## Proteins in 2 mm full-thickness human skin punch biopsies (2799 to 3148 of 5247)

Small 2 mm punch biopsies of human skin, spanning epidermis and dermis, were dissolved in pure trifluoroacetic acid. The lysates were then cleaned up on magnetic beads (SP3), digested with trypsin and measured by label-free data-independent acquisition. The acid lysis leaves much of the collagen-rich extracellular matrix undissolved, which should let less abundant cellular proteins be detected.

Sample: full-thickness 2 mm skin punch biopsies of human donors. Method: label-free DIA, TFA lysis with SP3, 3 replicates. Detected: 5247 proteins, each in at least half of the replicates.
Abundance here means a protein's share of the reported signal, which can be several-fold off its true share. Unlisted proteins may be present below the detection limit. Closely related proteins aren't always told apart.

Mevalonate kinase (MVK) [Q03426]: 20 ppm; Platelet-activating factor acetylhydrolase IB subunit alpha1 (PAFAH1B3) [Q15102]: 20 ppm; Integral membrane protein 2B (ITM2B) [Q9Y287]: 20 ppm; Misshapen-like kinase 1 (MINK1) [Q8N4C8]: 20 ppm; Peptidyl-prolyl cis-trans isomerase G (PPIG) [Q13427]: 20 ppm; Serine hydrolase RBBP9 (RBBP9) [O75884]: 20 ppm; Cytochrome c oxidase subunit 7B, mitochondrial (COX7B) [P24311]: 20 ppm; LLGL scribble cell polarity complex component 2 (LLGL2) [Q6P1M3]: 20 ppm; Alpha-1,3-mannosyl-glycoprotein 2-beta-N-acetylglucosaminyltransferase (MGAT1) [P26572]: 20 ppm; WD repeat-containing protein 43 (WDR43) [Q15061]: 20 ppm; Cytosolic purine 5'-nucleotidase (NT5C2) [P49902]: 20 ppm; Cordon-bleu protein-like 1 (COBLL1) [Q53SF7]: 20 ppm; Ras-related protein Rab-13 (RAB13) [P51153]: 20 ppm; Probable E3 ubiquitin-protein ligase HERC4 (HERC4) [Q5GLZ8]: 20 ppm; Integrin alpha-V (ITGAV) [P06756]: 20 ppm; Nuclear pore complex protein Nup214 (NUP214) [P35658]: 20 ppm; Galactose mutarotase (GALM) [Q96C23]: 20 ppm; Ribonuclease 4 (RNASE4) [P34096]: 20 ppm; Elongation factor G, mitochondrial (GFM1) [Q96RP9]: 20 ppm; MICOS complex subunit MIC25 (CHCHD6) [Q9BRQ6]: 20 ppm; Major prion protein (PRNP) [P04156]: 20 ppm; KH domain-containing RNA-binding protein QKI (QKI) [Q96PU8]: 20 ppm; Leucine-rich repeat and calponin homology domain-containing protein 1 (LRCH1) [Q9Y2L9]: 20 ppm; Pleckstrin homology-like domain family A member 3 (PHLDA3) [Q9Y5J5]: 20 ppm; Glutathione S-transferase Mu 5 (GSTM5) [P46439]: 20 ppm; Golgi SNAP receptor complex member 2 (GOSR2) [O14653]: 20 ppm; Ribosomal protein eL42-like (RPL36AL) [Q969Q0]: 20 ppm; V-type proton ATPase subunit D (ATP6V1D) [Q9Y5K8]: 20 ppm; Oxaloacetate tautomerase FAHD1, mitochondrial (FAHD1) [Q6P587]: 19 ppm; Enoyl-[acyl-carrier-protein] reductase, mitochondrial (MECR) [Q9BV79]: 19 ppm.
Exocyst complex component 1 (EXOC1) [Q9NV70]: 19 ppm; Syntaxin-12 (STX12) [Q86Y82]: 19 ppm; CTP synthase 2 (CTPS2) [Q9NRF8]: 19 ppm; Diphosphoinositol polyphosphate phosphohydrolase 2 (NUDT4) [Q9NZJ9]: 19 ppm; sn-1-specific diacylglycerol lipase ABHD11 (ABHD11) [Q8NFV4]: 19 ppm; Dynactin subunit 6 (DCTN6) [O00399]: 19 ppm; Plasma membrane calcium-transporting ATPase 1 (ATP2B1) [P20020]: 19 ppm; CCR4-NOT transcription complex subunit 3 (CNOT3) [O75175]: 19 ppm; Matrix-remodeling-associated protein 5 (MXRA5) [Q9NR99]: 19 ppm; Mitochondrial import receptor subunit TOM22 homolog (TOMM22) [Q9NS69]: 19 ppm; Dynamin-1 (DNM1) [Q05193]: 19 ppm; Ubiquitin carboxyl-terminal hydrolase 8 (USP8) [P40818]: 19 ppm; Collagen triple helix repeat-containing protein 1 (CTHRC1) [Q96CG8]: 19 ppm; U3 small nucleolar RNA-associated protein 4 homolog (UTP4) [Q969X6]: 19 ppm; Glycylpeptide N-tetradecanoyltransferase 2 (NMT2) [O60551]: 19 ppm; BAG family molecular chaperone regulator 2 (BAG2) [O95816]: 19 ppm; Disks large homolog 1 (DLG1) [Q12959]: 19 ppm; DNA-directed RNA polymerases I, II, and III subunit RPABC1 (POLR2E) [P19388]: 19 ppm; Glutamine--fructose-6-phosphate aminotransferase [isomerizing] 1 (GFPT1) [Q06210]: 19 ppm; Calcium-activated chloride channel regulator 4 (CLCA4) [Q14CN2]: 19 ppm; Complement C1q tumor necrosis factor-related protein 3 (C1QTNF3) [Q9BXJ4]: 19 ppm; ADP-ribose glycohydrolase MACROD2 (MACROD2) [A1Z1Q3]: 19 ppm; Hydroxymethylglutaryl-CoA lyase, mitochondrial (HMGCL) [P35914]: 19 ppm; Phytanoyl-CoA dioxygenase domain-containing protein 1 (PHYHD1) [Q5SRE7]: 19 ppm; Adenylyl cyclase-associated protein 2 (CAP2) [P40123]: 19 ppm; Propionyl-CoA carboxylase beta chain, mitochondrial (PCCB) [P05166]: 19 ppm; Protein Hikeshi (HIKESHI) [Q53FT3]: 19 ppm; NADH dehydrogenase [ubiquinone] 1 alpha subcomplex subunit 3 (NDUFA3) [O95167]: 19 ppm; Coagulation factor IX (F9) [P00740]: 19 ppm; Lipase member N (LIPN) [Q5VXI9]: 19 ppm.
Serine/threonine-protein kinase Nek9 (NEK9) [Q8TD19]: 19 ppm; Guanine nucleotide-exchange factor SEC12 (PREB) [Q9HCU5]: 19 ppm; Mitochondrial import receptor subunit TOM40 homolog (TOMM40) [O96008]: 19 ppm; Ubiquinone biosynthesis protein COQ9, mitochondrial (COQ9) [O75208]: 19 ppm; Cohesin subunit SA-1 (STAG1) [Q8WVM7]: 19 ppm; Pumilio homolog 2 (PUM2) [Q8TB72]: 19 ppm; Ras-related protein Rab-9A (RAB9A) [P51151]: 19 ppm; Dolichyl-diphosphooligosaccharide--protein glycosyltransferase subunit MAGT1 (MAGT1) [Q9H0U3]: 19 ppm; Nuclear pore glycoprotein p62 (NUP62) [P37198]: 19 ppm; Integrator complex subunit 11 (INTS11) [Q5TA45]: 19 ppm; Double-strand break repair protein MRE11 (MRE11) [P49959]: 19 ppm; BRCA2 and CDKN1A-interacting protein (BCCIP) [Q9P287]: 19 ppm; mRNA export factor RAE1 (RAE1) [P78406]: 19 ppm; Glutamine synthetase (GLUL) [P15104]: 19 ppm; 5'-3' exonuclease PLD3 (PLD3) [Q8IV08]: 19 ppm; Phospholipid phosphatase 3 (PLPP3) [O14495]: 19 ppm; Large ribosomal subunit protein mL43 (MRPL43) [Q8N983]: 19 ppm; Ubiquilin-2 (UBQLN2) [Q9UHD9]: 19 ppm; Desmoglein-2 (DSG2) [Q14126]: 19 ppm; Nuclear pore complex protein Nup160 (NUP160) [Q12769]: 19 ppm; Inactive tyrosine-protein kinase 7 (PTK7) [Q13308]: 19 ppm; Mitochondrial import inner membrane translocase subunit TIM14 (DNAJC19) [Q96DA6]: 19 ppm; MICOS complex subunit MIC27 (APOOL) [Q6UXV4]: 19 ppm; Plexin-A1 (PLXNA1) [Q9UIW2]: 19 ppm; Elongation factor-like GTPase 1 (EFL1) [Q7Z2Z2]: 19 ppm; Rabankyrin-5 (ANKFY1) [Q9P2R3]: 19 ppm; 5-oxoprolinase (OPLAH) [O14841]: 19 ppm; Beta-galactosidase (GLB1) [P16278]: 19 ppm; Cleavage and polyadenylation specificity factor subunit 1 (CPSF1) [Q10570]: 19 ppm; Large ribosomal subunit protein mL44 (MRPL44) [Q9H9J2]: 19 ppm.
Large ribosomal subunit protein uL29 (RPL35) [P42766]: 19 ppm; U4/U6 small nuclear ribonucleoprotein Prp31 (PRPF31) [Q8WWY3]: 19 ppm; Probable aminopeptidase NPEPL1 (NPEPL1) [Q8NDH3]: 19 ppm; Serine/threonine-protein kinase MRCK gamma (CDC42BPG) [Q6DT37]: 19 ppm; MAP kinase-activated protein kinase 2 (MAPKAPK2) [P49137]: 19 ppm; E3 ubiquitin-protein ligase makorin-2 (MKRN2) [Q9H000]: 19 ppm; Microtubule-associated protein tau (MAPT) [P10636]: 19 ppm; Protein Dr1 (DR1) [Q01658]: 18 ppm; Di-N-acetylchitobiase (CTBS) [Q01459]: 18 ppm; Coagulation factor XI (F11) [P03951]: 18 ppm; DnaJ homolog subfamily C member 21 (DNAJC21) [Q5F1R6]: 18 ppm; WD repeat-containing protein 18 (WDR18) [Q9BV38]: 18 ppm; Cytochrome b (MT-CYB) [P00156]: 18 ppm, detected in 2 of 3; Polymerase delta-interacting protein 2 (POLDIP2) [Q9Y2S7]: 18 ppm; Guanine nucleotide-binding protein G(q) subunit alpha (GNAQ) [P50148]: 18 ppm; Synaptopodin (SYNPO) [Q8N3V7]: 18 ppm; DnaJ homolog subfamily C member 13 (DNAJC13) [O75165]: 18 ppm; Peptidyl-prolyl cis-trans isomerase FKBP8 (FKBP8) [Q14318]: 18 ppm; Glucocorticoid receptor (NR3C1) [P04150]: 18 ppm; CAAX prenyl protease 1 homolog (ZMPSTE24) [O75844]: 18 ppm; Glia-derived nexin (SERPINE2) [P07093]: 18 ppm; Ubiquitin-like modifier-activating enzyme 5 (UBA5) [Q9GZZ9]: 18 ppm; Cell division cycle and apoptosis regulator protein 1 (CCAR1) [Q8IX12]: 18 ppm; Nardilysin (NRDC) [O43847]: 18 ppm; Tyrosine-protein kinase CSK (CSK) [P41240]: 18 ppm; Ras-related protein Rab-8B (RAB8B) [Q92930]: 18 ppm; AT-rich interactive domain-containing protein 1A (ARID1A) [O14497]: 18 ppm; N-terminal kinase-like protein (SCYL1) [Q96KG9]: 18 ppm; Rho-associated protein kinase 2 (ROCK2) [O75116]: 18 ppm; Propionyl-CoA carboxylase alpha chain, mitochondrial (PCCA) [P05165]: 18 ppm.
Electron transfer flavoprotein-ubiquinone oxidoreductase, mitochondrial (ETFDH) [Q16134]: 18 ppm; 1-phosphatidylinositol 4,5-bisphosphate phosphodiesterase beta-3 (PLCB3) [Q01970]: 18 ppm; Palmitoyl-protein thioesterase ABHD10, mitochondrial (ABHD10) [Q9NUJ1]: 18 ppm; Transmembrane protein 209 (TMEM209) [Q96SK2]: 18 ppm; Formin-like protein 2 (FMNL2) [Q96PY5]: 18 ppm; Microtubule-associated protein 1A (MAP1A) [P78559]: 18 ppm; Serine/threonine-protein phosphatase PGAM5, mitochondrial (PGAM5) [Q96HS1]: 18 ppm; Transmembrane protein 11, mitochondrial (TMEM11) [P17152]: 18 ppm; Vacuolar protein sorting-associated protein 51 homolog (VPS51) [Q9UID3]: 18 ppm; UAP56-interacting factor (FYTTD1) [Q96QD9]: 18 ppm; Phosducin-like protein 3 (PDCL3) [Q9H2J4]: 18 ppm; Enhancer of mRNA-decapping protein 4 (EDC4) [Q6P2E9]: 18 ppm; Nuclear pore complex protein Nup88 (NUP88) [Q99567]: 18 ppm; Superkiller complex protein 3 (SKIC3) [Q6PGP7]: 18 ppm; FUN14 domain-containing protein 2 (FUNDC2) [Q9BWH2]: 18 ppm; Coiled-coil domain-containing protein 6 (CCDC6) [Q16204]: 18 ppm; Antigen peptide transporter 1 (TAP1) [Q03518]: 18 ppm; Paxillin (PXN) [P49023]: 18 ppm; Spermidine synthase (SRM) [P19623]: 18 ppm; NmrA-like family domain-containing protein 1 (NMRAL1) [Q9HBL8]: 18 ppm; Ultra-long-chain fatty acid omega-hydroxylase (CYP4F22) [Q6NT55]: 18 ppm; Nuclear pore complex protein Nup153 (NUP153) [P49790]: 18 ppm; Translation initiation factor eIF2B subunit epsilon (EIF2B5) [Q13144]: 18 ppm; Cornifin-B (SPRR1B) [P22528]: 18 ppm; Ubiquitin-associated protein 2-like (UBAP2L) [Q14157]: 18 ppm; Large ribosomal subunit protein uL3m (MRPL3) [P09001]: 18 ppm; Cocaine esterase (CES2) [O00748]: 18 ppm; Nuclear distribution protein nudE homolog 1 (NDE1) [Q9NXR1]: 18 ppm; GPN-loop GTPase 1 (GPN1) [Q9HCN4]: 18 ppm; Lymphatic vessel endothelial hyaluronic acid receptor 1 (LYVE1) [Q9Y5Y7]: 18 ppm.
Myeloid cell nuclear differentiation antigen (MNDA) [P41218]: 18 ppm; Queuosine 5'-phosphate N-glycosylase/hydrolase (QNG1) [Q5T6V5]: 18 ppm; Ribosomal RNA processing protein 1 homolog A (RRP1) [P56182]: 18 ppm; AP-3 complex subunit beta-1 (AP3B1) [O00203]: 18 ppm; Protein argonaute-1 (AGO1) [Q9UL18]: 18 ppm; Septin-6 (SEPTIN6) [Q14141]: 18 ppm; 7-dehydrocholesterol reductase (DHCR7) [Q9UBM7]: 18 ppm; NEDD4-binding protein 1 (N4BP1) [O75113]: 18 ppm; Leucine zipper transcription factor-like protein 1 (LZTFL1) [Q9NQ48]: 18 ppm; Sarcolemmal membrane-associated protein (SLMAP) [Q14BN4]: 17 ppm; Probable RNA-binding protein 19 (RBM19) [Q9Y4C8]: 17 ppm; Aldehyde dehydrogenase X, mitochondrial (ALDH1B1) [P30837]: 17 ppm; MTOR-associated protein MEAK7 (MEAK7) [Q6P9B6]: 17 ppm; WD repeat and FYVE domain-containing protein 1 (WDFY1) [Q8IWB7]: 17 ppm; Succinate dehydrogenase [ubiquinone] cytochrome b small subunit, mitochondrial (SDHD) [O14521]: 17 ppm; MAP kinase-activated protein kinase 3 (MAPKAPK3) [Q16644]: 17 ppm; Anamorsin (CIAPIN1) [Q6FI81]: 17 ppm; Nicastrin (NCSTN) [Q92542]: 17 ppm; Ephrin-B1 (EFNB1) [P98172]: 17 ppm; Dehydrogenase/reductase SDR family member 11 (DHRS11) [Q6UWP2]: 17 ppm; Plasma kallikrein (KLKB1) [P03952]: 17 ppm; Glutaredoxin-1 (GLRX) [P35754]: 17 ppm; Vacuolar protein sorting-associated protein 33B (VPS33B) [Q9H267]: 17 ppm; Striatin (STRN) [O43815]: 17 ppm; UBX domain-containing protein 4 (UBXN4) [Q92575]: 17 ppm; BPTF-associated chromatin complex component 1 (BACC1) [Q8IXM2]: 17 ppm; Tissue alpha-L-fucosidase (FUCA1) [P04066]: 17 ppm; Lysine-specific demethylase PHF2 (PHF2) [O75151]: 17 ppm; AP-3 complex subunit sigma-1 (AP3S1) [Q92572]: 17 ppm; Integrator complex subunit 3 (INTS3) [Q68E01]: 17 ppm.
Ubiquitin-conjugating enzyme E2 E1 (UBE2E1/UBE2E3/UBE2E2) [P51965]: 17 ppm; La-related protein 1 (LARP1) [Q6PKG0]: 17 ppm; FYVE and coiled-coil domain-containing protein 1 (FYCO1) [Q9BQS8]: 17 ppm; Alpha-taxilin (TXLNA) [P40222]: 17 ppm; CLIP-associating protein 2 (CLASP2) [O75122]: 17 ppm; CB1 cannabinoid receptor-interacting protein 1 (CNRIP1) [Q96F85]: 17 ppm; Eukaryotic elongation factor 2 kinase (EEF2K) [O00418]: 17 ppm; Arf-GAP with GTPase, ANK repeat and PH domain-containing protein 3 (AGAP3) [Q96P47]: 17 ppm; RNA-binding protein PNO1 (PNO1) [Q9NRX1]: 17 ppm; Peptidyl-prolyl cis-trans isomerase NIMA-interacting 4 (PIN4) [Q9Y237]: 17 ppm; General transcription factor 3C polypeptide 4 (GTF3C4) [Q9UKN8]: 17 ppm; ADP-ribosylation factor-like protein 1 (ARL1) [P40616]: 17 ppm; E3 ubiquitin-protein ligase CHIP (STUB1) [Q9UNE7]: 17 ppm; Sorting nexin-27 (SNX27) [Q96L92]: 17 ppm; Prostatic acid phosphatase (ACP3) [P15309]: 17 ppm; Isovaleryl-CoA dehydrogenase, mitochondrial (IVD) [P26440]: 17 ppm; Integrin beta-5 (ITGB5) [P18084]: 17 ppm; WD repeat-containing protein 11 (WDR11) [Q9BZH6]: 17 ppm; Armadillo repeat-containing protein 8 (ARMC8) [Q8IUR7]: 17 ppm; Insulin-like growth factor-binding protein complex acid labile subunit (IGFALS) [P35858]: 17 ppm; Sister chromatid cohesion protein PDS5 homolog B (PDS5B) [Q9NTI5]: 17 ppm; SH3 domain-containing kinase-binding protein 1 (SH3KBP1) [Q96B97]: 17 ppm; CD5 antigen-like (CD5L) [O43866]: 17 ppm; Signal-transducing adaptor protein 2 (STAP2) [Q9UGK3]: 17 ppm; Cytochrome c oxidase assembly protein COX20, mitochondrial (COX20) [Q5RI15]: 17 ppm; Vitamin K epoxide reductase complex subunit 1 (VKORC1) [Q9BQB6]: 17 ppm; Rho guanine nucleotide exchange factor 1 (ARHGEF1) [Q92888]: 17 ppm; Kinesin-like protein KIF1B (KIF1B) [O60333]: 17 ppm; Short/branched chain specific acyl-CoA dehydrogenase, mitochondrial (ACADSB) [P45954]: 17 ppm; RNA-binding protein FXR1 (FXR1) [P51114]: 17 ppm.
GTPase IMAP family member 1 (GIMAP1) [Q8WWP7]: 17 ppm; Translation initiation factor eIF2B subunit beta (EIF2B2) [P49770]: 17 ppm; NADH-ubiquinone oxidoreductase chain 5 (MT-ND5) [P03915]: 17 ppm; DNA-directed RNA polymerase II subunit RPB2 (POLR2B) [P30876]: 17 ppm; Protein kinase C and casein kinase substrate in neurons protein 3 (PACSIN3) [Q9UKS6]: 17 ppm; Ankyrin repeat domain-containing protein 22 (ANKRD22) [Q5VYY1]: 17 ppm; Ras-related protein Ral-B (RALB) [P11234]: 17 ppm; Vacuolar protein sorting-associated protein 16 homolog (VPS16) [Q9H269]: 17 ppm; HEAT repeat-containing protein 1 (HEATR1) [Q9H583]: 17 ppm; Multifunctional methyltransferase subunit TRM112-like protein (TRMT112) [Q9UI30]: 17 ppm; COMM domain-containing protein 2 (COMMD2) [Q86X83]: 17 ppm; U4/U6.U5 tri-snRNP-associated protein 1 (SART1) [O43290]: 17 ppm; Histone deacetylase 7 (HDAC7) [Q8WUI4]: 17 ppm; E3 ubiquitin-protein ligase synoviolin (SYVN1) [Q86TM6]: 17 ppm; ATP-dependent RNA helicase DDX18 (DDX18) [Q9NVP1]: 17 ppm; Glutaminase kidney isoform, mitochondrial (GLS) [O94925]: 17 ppm; Sterol-4-alpha-carboxylate 3-dehydrogenase, decarboxylating (NSDHL) [Q15738]: 17 ppm; Pleiotropic regulator 1 (PLRG1) [O43660]: 17 ppm; Long-chain fatty acid transport protein 3 (SLC27A3) [Q5K4L6]: 17 ppm; Immunoglobulin heavy variable 4-4 (IGHV4-4) [A0A075B6R2]: 17 ppm; Nck-associated protein 1-like (NCKAP1L) [P55160]: 17 ppm; Charged multivesicular body protein 6 (CHMP6) [Q96FZ7]: 17 ppm; Sorbin and SH3 domain-containing protein 2 (SORBS2) [O94875]: 17 ppm; Cingulin (CGN) [Q9P2M7]: 17 ppm; Tripeptidyl-peptidase 2 (TPP2) [P29144]: 17 ppm; Interferon-induced 35 kDa protein (IFI35) [P80217]: 17 ppm; Transmembrane protein 245 (TMEM245) [Q9H330]: 17 ppm; Dual oxidase 1 (DUOX1) [Q9NRD9]: 16 ppm; Protein 4.2 (EPB42) [P16452]: 16 ppm; Serpin B8 (SERPINB8) [P50452]: 16 ppm.
SLAIN motif-containing protein 2 (SLAIN2) [Q9P270]: 16 ppm; Inter-alpha-trypsin inhibitor heavy chain H3 (ITIH3) [Q06033]: 16 ppm; Carboxymethylenebutenolidase homolog (CMBL) [Q96DG6]: 16 ppm; Lipoamide acyltransferase component of branched-chain alpha-keto acid dehydrogenase complex, mitochondrial (DBT) [P11182]: 16 ppm; Mast/stem cell growth factor receptor Kit (KIT) [P10721]: 16 ppm; Cdc42 effector protein 1 (CDC42EP1) [Q00587]: 16 ppm; Large ribosomal subunit protein mL41 (MRPL41) [Q8IXM3]: 16 ppm; Protein VAC14 homolog (VAC14) [Q08AM6]: 16 ppm; D-aminoacyl-tRNA deacylase 1 (DTD1) [Q8TEA8]: 16 ppm; Helicase MOV-10 (MOV10) [Q9HCE1]: 16 ppm; Acyl-coenzyme A thioesterase 2, mitochondrial (ACOT2) [P49753]: 16 ppm; Eukaryotic translation elongation factor 1 epsilon-1 (EEF1E1) [O43324]: 16 ppm; Rap1 GTPase-GDP dissociation stimulator 1 (RAP1GDS1) [P52306]: 16 ppm; 5'-AMP-activated protein kinase catalytic subunit alpha-1 (PRKAA1) [Q13131]: 16 ppm; Nucleoporin p54 (NUP54) [Q7Z3B4]: 16 ppm; Gamma-soluble NSF attachment protein (NAPG) [Q99747]: 16 ppm; Receptor-interacting serine/threonine-protein kinase 1 (RIPK1) [Q13546]: 16 ppm; Mitochondrial transcription rescue factor 1 (MTRES1) [Q9P0P8]: 16 ppm; Pumilio homolog 1 (PUM1) [Q14671]: 16 ppm; Spondin-1 (SPON1) [Q9HCB6]: 16 ppm; NLR family member X1 (NLRX1) [Q86UT6]: 16 ppm; Vacuolar-sorting protein SNF8 (SNF8) [Q96H20]: 16 ppm; Putative DENN domain-containing protein 10 B (DENND10P1/DENND10) [Q6NSW5]: 16 ppm; La-related protein 7 (LARP7) [Q4G0J3]: 16 ppm; Pre-mRNA 3'-end-processing factor FIP1 (FIP1L1) [Q6UN15]: 16 ppm; 2',5'-phosphodiesterase 12 (PDE12) [Q6L8Q7]: 16 ppm; Exosome RNA helicase MTR4 (MTREX) [P42285]: 16 ppm; Dolichyl-diphosphooligosaccharide--protein glycosyltransferase subunit DAD1 (DAD1) [P61803]: 16 ppm; Thioredoxin reductase 1, cytoplasmic (TXNRD1) [Q16881]: 16 ppm; Delta-sarcoglycan (SGCD) [Q92629]: 16 ppm.
V-type proton ATPase subunit B, kidney isoform (ATP6V1B1) [P15313]: 16 ppm; Nucleoporin SEH1 (SEH1L) [Q96EE3]: 16 ppm; Protein farnesyltransferase/geranylgeranyltransferase type-1 subunit alpha (FNTA) [P49354]: 16 ppm; Leucine carboxyl methyltransferase 1 (LCMT1) [Q9UIC8]: 16 ppm; TRIO and F-actin-binding protein (TRIOBP) [Q9H2D6]: 16 ppm; Translation initiation factor eIF2B subunit delta (EIF2B4) [Q9UI10]: 16 ppm; Periaxin (PRX) [Q9BXM0]: 16 ppm; Zinc finger protein 638 (ZNF638) [Q14966]: 16 ppm; WD repeat-containing protein 82 (WDR82) [Q6UXN9]: 16 ppm; Immunoglobulin kappa variable 3D-15 (IGKV3D-15) [A0A087WSY6]: 16 ppm; Peroxisomal bifunctional enzyme (EHHADH) [Q08426]: 16 ppm; Superkiller complex protein 8 (SKIC8) [Q9GZS3]: 16 ppm; LIM and senescent cell antigen-like-containing domain protein 1 (LIMS1) [P48059]: 16 ppm; Caspase-3 (CASP3) [P42574]: 16 ppm; Arginine/serine-rich protein PNISR (PNISR) [Q8TF01]: 16 ppm; Lactadherin (MFGE8) [Q08431]: 16 ppm; Protein CDV3 homolog (CDV3) [Q9UKY7]: 16 ppm; Luc7-like protein 3 (LUC7L3) [O95232]: 16 ppm; Membrane-bound acylglycerophosphatidylinositol O-acyltransferase MBOAT7 (MBOAT7) [Q96N66]: 16 ppm; Myosin phosphatase Rho-interacting protein (MPRIP) [Q6WCQ1]: 16 ppm; Serine/threonine-protein phosphatase 6 regulatory subunit 2 (PPP6R2) [O75170]: 16 ppm; Metalloreductase STEAP4 (STEAP4) [Q687X5]: 16 ppm; Serine/threonine-protein kinase VRK1 (VRK1) [Q99986]: 16 ppm; E3 ubiquitin-protein ligase NEDD4 (NEDD4) [P46934]: 16 ppm; SRA stem-loop-interacting RNA-binding protein, mitochondrial (SLIRP) [Q9GZT3]: 16 ppm; TRAF-type zinc finger domain-containing protein 1 (TRAFD1) [O14545]: 16 ppm; Methylmalonyl-CoA mutase, mitochondrial (MMUT) [P22033]: 16 ppm; FAS-associated factor 2 (FAF2) [Q96CS3]: 16 ppm; Bifunctional 3'-phosphoadenosine 5'-phosphosulfate synthase 1 (PAPSS1) [O43252]: 16 ppm; Sulfotransferase 1A3 (SULT1A3/SULT1A4) [P0DMM9]: 16 ppm.
Adipose-secreted signaling protein (ADISSP) [Q9GZN8]: 16 ppm; Bridging integrator 3 (BIN3) [Q9NQY0]: 16 ppm; Ena/VASP-like protein (EVL) [Q9UI08]: 15 ppm; Mitotic deacetylase-associated SANT domain protein (MIDEAS) [Q6PJG2]: 15 ppm; Maspardin (SPG21) [Q9NZD8]: 15 ppm; Glutamine amidotransferase-like class 1 domain-containing protein 1 (GATD1) [Q8NB37]: 15 ppm; Intersectin-1 (ITSN1) [Q15811]: 15 ppm; Stromal membrane-associated protein 2 (SMAP2) [Q8WU79]: 15 ppm; RalA-binding protein 1 (RALBP1) [Q15311]: 15 ppm; Mitochondrial-processing peptidase subunit beta (PMPCB) [O75439]: 15 ppm; CD209 antigen (CD209) [Q9NNX6]: 15 ppm; Alpha-galactosidase A (GLA) [P06280]: 15 ppm; Huntingtin-interacting protein K (HYPK) [Q9NX55]: 15 ppm; Fatty acid-binding protein, heart (FABP3) [P05413]: 15 ppm; E3 ubiquitin-protein transferase MAEA (MAEA) [Q7L5Y9]: 15 ppm; Large ribosomal subunit protein mL39 (MRPL39) [Q9NYK5]: 15 ppm; Alkyldihydroxyacetonephosphate synthase, peroxisomal (AGPS) [O00116]: 15 ppm; Small ribosomal subunit protein mS39 (PTCD3) [Q96EY7]: 15 ppm; Ribonuclease T2 (RNASET2) [O00584]: 15 ppm; Trafficking protein particle complex subunit 3 (TRAPPC3) [O43617]: 15 ppm; Pterin-4-alpha-carbinolamine dehydratase 2 (PCBD2) [Q9H0N5]: 15 ppm; Pirin (PIR) [O00625]: 15 ppm; Nuclear protein localization protein 4 homolog (NPLOC4) [Q8TAT6]: 15 ppm; Inverted formin-2 (INF2) [Q27J81]: 15 ppm; Golgin subfamily A member 5 (GOLGA5) [Q8TBA6]: 15 ppm; Phostensin (PPP1R18) [Q6NYC8]: 15 ppm; Serine/threonine-protein phosphatase 2A 56 kDa regulatory subunit gamma isoform (PPP2R5C) [Q13362]: 15 ppm; Transcriptional repressor p66-beta (GATAD2B) [Q8WXI9]: 15 ppm; Protein disulfide-isomerase A5 (PDIA5) [Q14554]: 15 ppm; Protein Red (IK) [Q13123]: 15 ppm.
CCR4-NOT transcription complex subunit 6-like (CNOT6L) [Q96LI5]: 15 ppm; NudC domain-containing protein 3 (NUDCD3) [Q8IVD9]: 15 ppm; Mitochondrial Rho GTPase 1 (RHOT1) [Q8IXI2]: 15 ppm; Retinol dehydrogenase 11 (RDH11) [Q8TC12]: 15 ppm; Rab3 GTPase-activating protein catalytic subunit (RAB3GAP1) [Q15042]: 15 ppm; L-dopachrome tautomerase (DCT) [P40126]: 15 ppm; Serine/threonine-protein kinase PRP4 homolog (PRP4K) [Q13523]: 15 ppm; Exocyst complex component 6B (EXOC6B) [Q9Y2D4]: 15 ppm; CUGBP Elav-like family member 1 (CELF1) [Q92879]: 15 ppm; Zinc finger CCHC domain-containing protein 8 (ZCCHC8) [Q6NZY4]: 15 ppm; Nesprin-1 (SYNE1) [Q8NF91]: 15 ppm; Thymidylate kinase (DTYMK) [P23919]: 15 ppm; Multifunctional procollagen lysine hydroxylase and glycosyltransferase LH3 (PLOD3) [O60568]: 15 ppm; CUGBP Elav-like family member 2 (CELF2) [O95319]: 15 ppm; Cyclin-dependent kinase 6 (CDK6) [Q00534]: 15 ppm; Partitioning defective 3 homolog (PARD3) [Q8TEW0]: 15 ppm; AMP deaminase 3 (AMPD3) [Q01432]: 15 ppm; Protein FRG1 (FRG1) [Q14331]: 15 ppm; Ribosomal protein S6 kinase alpha-1 (RPS6KA1) [Q15418]: 15 ppm; Nucleoporin Nup37 (NUP37) [Q8NFH4]: 15 ppm.